== Bmp2k BMP-2-inducible protein kinase, Mus musculus ==

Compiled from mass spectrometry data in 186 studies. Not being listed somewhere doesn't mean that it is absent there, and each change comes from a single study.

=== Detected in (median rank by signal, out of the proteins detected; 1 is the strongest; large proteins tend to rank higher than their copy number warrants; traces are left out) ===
- liver endothelial cells | no. 720 of 4100 (1 study)
- liver sinusoidal endothelial cells | no. 910 of 6500 (1 study)
- reticulocytes | no. 610 of 2000 (1 study)
- MH22a cells | no. 1900 of 6300 (1 study)
- microglia | no. 2000 of 6300 (7 studies, 1900 to 3000)
- cultured microglia | no. 2200 of 7000 (1 study)
- mast cells | no. 2100 of 6600 (1 study)
- calvarial osteoblasts | no. 1900 of 4800 (1 study)
- ML-1 cells | no. 2300 of 7000 (1 study)
- dorsal root ganglion macrophages | no. 1200 of 1900 (1 study)
- spinal cord macrophages | no. 2600 of 8400 (1 study)
- induced regulatory T cells | no. 1700 of 3800 (1 study)
- Ba/F3 cells | no. 2100 of 5300 (2 studies, 1100 to 3100)
- bone marrow-derived macrophages | no. 2400 of 6200 (7 studies, 1600 to 3900)
- peritoneal macrophages | no. 2600 of 6800 (1 study)
- E0771 cells | no. 2500 of 6000 (1 study)
- MutuDC cells | no. 2700 of 6400 (1 study)
- B cells | no. 2800 of 6800 (2 studies, 2200 to 3400)
- late 2-cell embryo | no. 2500 of 5200 (2 studies, 2300 to 2700)
- GT1-7 cells | no. 2300 of 4200 (1 study)
- peritoneal exudate cells | no. 2500 of 4700 (1 study)
- J774A.1 cells | no. 2800 of 5900 (1 study)
- bone marrow-derived dendritic cells | no. 2100 of 3200 (1 study)
- glomerulus | no. 2900 of 6100 (3 studies, 2700 to 3200)
- sciatic nerve | no. 3100 of 7000 (3 studies, 3100 to 3600)
- MEF cells | no. 2700 of 5100 (1 study)
- gonadal white adipocytes | no. 3300 of 7600 (1 study)
- Hoxb8-derived macrophages | no. 2700 of 5100 (2 studies, 1900 to 3500)
- paw skin | no. 3200 of 6900 (2 studies, 2500 to 3900)
- Pfa1 cells | no. 2400 of 4100 (1 study)
- late 1-cell embryo | no. 2800 of 5200 (2 studies, 2700 to 2800)
- cortical GFP-negative cells | no. 2600 of 4700 (1 study)
- activated B cells | no. 3400 of 7800 (2 studies, 2800 to 4100)
- nucleus pulposus | no. 2500 of 4300 (1 study)
- C2C12 cells | no. 3300 of 7200 (1 study)
- glomeruli | no. 3900 of 9700 (1 study)
- RAW264.7 cells | no. 2900 of 5300 (3 studies, 1600 to 3500)
- muscle stem cells | no. 3300 of 6900 (1 study)
- mIMCD3 cells | no. 3000 of 5400 (1 study)
- podocytes | no. 3500 of 7400 (1 study)
- cytotoxic T cells | no. 3400 of 6700 (4 studies, 2200 to 3600)
- T cells | no. 3600 of 7400 (1 study)
- lung fibroblasts | no. 3500 of 7100 (1 study)
- lung adenocarcinoma cells | no. 3100 of 5500 (1 study)
- testis | no. 4000 of 8900 (2 studies)
- BMA3.1A7 cells | no. 3200 of 5500 (1 study)
- macrophages | no. 3200 of 5500 (2 studies, 3000 to 3300)
- spleen | no. 3800 of 8100 (7 studies, 2300 to 4300)
- tenocytes | no. 3400 of 6200 (1 study)
- splenic red pulp macrophages | no. 3400 of 6400 (1 study)
- MII oocytes | no. 3200 of 5200 (2 studies, 3100 to 3300)
- immortalized bone marrow-derived macrophages | no. 2900 of 4200 (4 studies, 2100 to 3900)
- Th2 cells | no. 3800 of 7200 (2 studies, 3200 to 4300)
- liver | no. 3400 of 6000 (29 studies, middle half 2600 to 4100)
- visceral adipose tissue | no. 3600 of 6400 (2 studies, 2800 to 4300)
- dorsal root ganglion | no. 4200 of 8800 (2 studies, 3900 to 4500)
- lung | no. 3700 of 6800 (10 studies, middle half 3200 to 4600)
- brain endothelial cells | no. 3200 of 4900 (2 studies, 2900 to 3400)
- blood progenitor cells | no. 4100 of 8300 (1 study)
- Neuro-2a cells | no. 3900 of 7200 (2 studies, 3000 to 4800)
- spermatocytes | no. 3900 of 7000 (1 study)
- subcutaneous adipose tissue | no. 4400 of 8700 (1 study)
- marginal zone B cells | no. 3300 of 4900 (1 study)
- IMG microglial cells | no. 4200 of 7700 (2 studies, 4100 to 4200)
- splenic marginal zone B cells | no. 3300 of 4900 (1 study)
- bone marrow | no. 4200 of 7600 (2 studies, 3800 to 4600)
- CD8+ T cells | no. 4000 of 6900 (8 studies, middle half 3700 to 4300)
- pericytes | no. 3500 of 5000 (1 study)
- hepatocytes | no. 4000 of 6600 (3 studies, 1800 to 4600)
- cortical astrocytes | no. 4000 of 6500 (1 study)
- small intestine | no. 3900 of 6000 (2 studies, 3600 to 4100)
- NIH-3T3 cells | no. 4200 of 6800 (2 studies, 4000 to 4300)
- embryonic fibroblasts | no. 4200 of 6700 (8 studies, middle half 3800 to 4800)
- ovary | no. 4300 of 6900 (2 studies, 4000 to 4500)
- brown adipose tissue | no. 4600 of 7900 (1 study)
- colon epithelial cells | no. 4100 of 6200 (2 studies, 2800 to 5400)
- hippocampal neurons | no. 4700 of 8000 (1 study)
- kidney | no. 4000 of 5800 (6 studies, 2500 to 4300)
- forebrain | no. 4600 of 7600 (1 study)
- BV-2 cells | no. 4800 of 8100 (1 study)
- kidney tubules | no. 4300 of 6600 (1 study)
- Th17 cells | no. 4200 of 6000 (1 study)
- subcutaneous white adipose tissue | no. 4600 of 7100 (2 studies, 4000 to 5200)
- N9 microglia | no. 4400 of 6300 (1 study)
- adipose tissue | no. 4400 of 6500 (1 study)
- astrocytes | no. 4600 of 6800 (2 studies, 4200 to 5000)
- intestinal epithelial cells | no. 4800 of 7300 (1 study)
- hepatoma cells | no. 5300 of 8600 (1 study)
- neuroblastoma tumor | no. 5300 of 8200 (2 studies, 4000 to 6600)
- brain | no. 5400 of 8600 (4 studies, 1300 to 6100)
- fibroblasts | no. 5200 of 7900 (1 study)
- colon | no. 5500 of 8700 (2 studies, 5000 to 6000)
- spermatogonia | no. 5100 of 7300 (1 study)
- kidney glomerulus | no. 5600 of 8800 (1 study)
- thoracic aorta | no. 5500 of 7900 (1 study)

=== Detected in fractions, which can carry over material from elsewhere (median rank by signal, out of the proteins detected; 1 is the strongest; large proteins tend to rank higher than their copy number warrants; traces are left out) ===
- bone marrow-derived dendritic cells, phagosomes | no. 440 of 2300 (1 study)
- macrophages, ribosomes | no. 410 of 1400 (1 study)
- C2C12 cells, nucleus | no. 1100 of 5800 (1 study)
- GT1-7 cells, mitochondria | no. 840 of 3400 (1 study)
- E0771 LM2 cells, plasma membrane | no. 990 of 3300 (1 study)
- bone marrow, membranes | no. 2500 of 8900 (1 study)

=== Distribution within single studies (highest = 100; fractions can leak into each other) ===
- cultured microglia 100, microglia 48, BV-2 cells 15
- kidney 100, liver 89, brain 55
- dorsal spinal cord 100, paw skin 98, sciatic nerve 55, dorsal root ganglion 41

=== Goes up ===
- B cells purified from lymph nodes of adult C57BL/6 mice; anti-CD40 + IL-4 (40 h) vs naive: 1.8x (n=3)
- CD8+ T cells from wild-type mice; CD3/CD28 stimulation for 48 h vs not stimulated, Foxk1 knockout: 1.8x (n=4)
- corpus callosum of mice; lysolecithin lesion at 7 dpi vs no injection: quantified only in 7 dpi (n=4)
- corpus callosum of mice; lysolecithin lesion at 14 dpi vs no injection: quantified only in 14 dpi (n=5)
- immortalized mouse embryonic fibroblasts; Clpp knockout vs control, both with non-targeting siRNA: quantified only in CLPP KO (n=3)
- mouse EPP2 pancreatic cancer cells with doxycycline-induced Cas9; Elp3 knockout vs control, both with 50 nM rapamycin: 1.6x (n=5)
- neutrophils differentiated from mouse Hoxb8 cells for 4 days vs mouse Hoxb8 cell-derived progenitors, before differentiation; day 4 neutrophils vs day 0 progenitors, control cells: 2.2x (n=3)
- kidney of adult male C57BL/6 mice; sepsis-associated acute kidney injury vs sepsis without kidney injury, both 24 h after LPS: 1.8x (n=6)
- mouse MBEC4 brain microvascular endothelial cells; low arginine vs normal arginine medium, both with GCN2iB: 1.7x (n=3)
- mouse embryonic fibroblast (MEF) cells; osmotic stress (sucrose 450 mosm/L, 24 h) vs control medium, both mock transfected: 1.5x (n=5)
- mouse embryonic fibroblast (MEF) cells; osmotic stress (sucrose 450 mosm/L, 24 h) vs control medium, both Bpgm knockdown: 1.7x (n=5)
- oocytes isolated from mouse ovaries; postnatal day 5 vs day 2: 2.9x (n=6)
- back skin of adult mice; imiquimod with vehicle gel vs vehicle gel only: 1.5x (n=6)

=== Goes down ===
- primary B cells from mouse lymph nodes; activated vs naive: 2.8x (n=3)
- splenic CD23+ B cells from mice, purified and stimulated in vitro; TLR9 ligand added vs none, in wild-type B cells stimulated with anti-IgM and anti-CD40: 1.6x (n=4)
- splenic CD23+ B cells from mice, purified and stimulated in vitro; TLR9 ligand added vs none, in Rock1 knockout B cells stimulated with anti-IgM and anti-CD40: 1.6x (n=4)
- immortalized mouse embryonic fibroblasts; Lonp1 siRNA knockdown vs non-targeting siRNA, both in Clpp knockout cells: quantified only in CLPP KO (n=3)
- immortalized bone-marrow-derived macrophages from mice; Pam3CSK4 priming then transfected Kdo2-lipid A vs untreated: 3.7x (n=3)
- mouse macrophages in culture; Neisseria OMVs (50 µg/mL, 24 h) vs PBS: 1.8x (n=3)
- oocytes isolated from mouse ovaries; postnatal day 15 vs day 10: 1.7x (n=6)
- phagosomes isolated from RAW264.7 mouse macrophages; IFN-γ activation vs resting: 1.8x (n=3)
- sorted male germ cells from mouse testis; round spermatids vs late diplotene spermatocytes: 2.4x (n=3)

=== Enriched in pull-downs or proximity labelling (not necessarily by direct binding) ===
- anti-FLAG pull-downs from mouse C2C12 myotubes expressing FLAG-C18ORF25 vs anti-FLAG pull-downs from mouse C2C12 myotubes expressing FLAG-GFP; FLAG-C18ORF25 pull-down vs FLAG-GFP alone, basal state: 2.8x (n=4)
- anti-AP-2 alpha and control IgG immunoprecipitates from cerebellum of 8-week-old wild-type mice; AP-2 alpha immunoprecipitation vs control IgG immunoprecipitation: quantified only in AP-2 alpha IP (n=4)

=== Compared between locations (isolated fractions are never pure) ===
- Mus musculus; dorsal spinal cord vs dorsal root ganglia: 2.4x higher (n=6)
- Mus musculus; kidney vs brain: 1.8x higher (n=2)
- Mus musculus nuclear extract; kidney vs liver, ZT4: 1.6x lower (n=3)
- Mus musculus; liver vs brain: 1.6x higher (n=2)

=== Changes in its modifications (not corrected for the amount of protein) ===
- S1010 and/or S1013 phosphorylation (Q91Z96): quiescent primary lung fibroblasts from mice, grown to confluence in culture; 32 °C vs 37 °C, both in 350 mOsm/l medium: 1.4x higher (n=2)
- S1022 phosphorylation (Q91Z96): mouse Ba/F3 pro-B cells expressing JAK2; JAK2 V617F vs wild-type JAK2, both untreated: quantified only in V617F untreated (n=4)
- S1087 phosphorylation (Q91Z96): mouse Ba/F3 pro-B cells expressing JAK2; EPO vs untreated, wild-type JAK2: 3.5x higher (n=4)
- S1087 phosphorylation (Q91Z96): quiescent primary lung fibroblasts from mice, grown to confluence in culture; 450 mOsm/l medium vs 350 mOsm/l control, both at 37 °C: 1.4x higher (n=2)
- S13 phosphorylation (Q91Z96): mouse Ba/F3 pro-B cells expressing JAK2 V617F; Ybx1 shRNA knockdown vs non-targeting shRNA: 1.9x higher (n=4)
- S676 phosphorylation (Q91Z96): mouse Ba/F3 pro-B cells expressing JAK2 V617F; Ybx1 shRNA knockdown vs non-targeting shRNA: 7.6x higher (n=4)
- S702 phosphorylation (Q91Z96): mouse Ba/F3 pro-B cells expressing JAK2 V617F; MEK inhibitor vs DMSO: quantified only in MEK inhibitor (n=4)
- S715 phosphorylation (Q91Z96): ULK1/ULK2 double knockout mouse embryonic fibroblasts; HBSS starvation (1 h) vs fed DMEM, in ULK1-re-expressing cells: 7.2x lower (n=5)
- S791 phosphorylation (Q91Z96): mouse Ba/F3 pro-B cells expressing JAK2; JAK2 V617F vs wild-type JAK2, both untreated: 1.7x lower (n=4)
- S807 phosphorylation (Q91Z96): hippocampus of adult male C57BL/6N mice; pilocarpine-induced status epilepticus vs mock treatment, both 24 h after, diazepam given to both: 1.7x higher (n=4)
- S908 phosphorylation (Q91Z96): mouse 3T3-L1 adipocytes differentiated in culture; dexamethasone vs untreated, both insulin-stimulated: 2.2x higher (n=4)
- S908 phosphorylation (Q91Z96): mouse 3T3-L1 adipocytes differentiated in culture; dexamethasone vs untreated, both unstimulated: 2.5x higher (n=4)
- S908 phosphorylation (Q91Z96): mouse NMuMG mammary epithelial cells stably expressing the indicated construct; full-length Fgfr2 overexpression vs GFP: 1.6x lower (n=4)
- S908 phosphorylation (Q91Z96): mouse NMuMG mammary epithelial cells stably expressing the indicated construct; Fgfr2 lacking exon 18 overexpression vs GFP: 2.1x lower (n=4)
- T981 phosphorylation (Q91Z96): mouse Ba/F3 pro-B cells expressing JAK2; EPO vs untreated, wild-type JAK2: quantified only in WT untreated (n=4)
- Y993 phosphotyrosine (Q91Z96): mouse NMuMG mammary epithelial cells stably expressing the indicated construct; Fgfr2 lacking exon 18 vs full-length Fgfr2: 5.3x lower (n=3)